== Polr3A (DNA-directed RNA polymerase subunit), Drosophila melanogaster ==

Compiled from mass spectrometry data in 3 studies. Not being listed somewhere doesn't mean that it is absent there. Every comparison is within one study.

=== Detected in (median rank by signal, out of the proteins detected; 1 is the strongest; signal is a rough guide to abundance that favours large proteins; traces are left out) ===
prepupa | no. 2100 of 6900 (1 study)
larva | no. 2300 of 5000 (1 study)

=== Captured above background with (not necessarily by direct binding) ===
DNA pull-downs of in vitro assembled chromatin from Drosophila melanogaster embryo extract incubated with adult head nuclear extract | meta-loop anchor L24_A28 DNA vs control DNA pull-down | 3-fold (n=3)
nucleic acid affinity pull-downs from lysates of Drosophila melanogaster S2 cells | double-stranded ISD vs single-stranded ISD DNA | 2.6-fold (n=3)